## MFSD2B (Sphingosine-1-phosphate transporter MFSD2B) in Homo sapiens

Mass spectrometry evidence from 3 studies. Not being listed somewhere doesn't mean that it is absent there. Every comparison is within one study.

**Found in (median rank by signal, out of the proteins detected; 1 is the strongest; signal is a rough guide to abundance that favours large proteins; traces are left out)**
- platelets — no. 1900 of 3800 (2 studies, 1800 to 2000)

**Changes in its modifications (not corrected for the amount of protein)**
- S12 phosphorylation (A6NFX1): CRP-XL (10 µg/ml, 5 min) vs resting — washed blood platelets from healthy adult volunteers — 2x higher (n=5)
- S26 phosphorylation (A6NFX1): CRP-XL (10 µg/ml, 5 min) vs resting — washed blood platelets from healthy adult volunteers — 2.4x higher (n=5)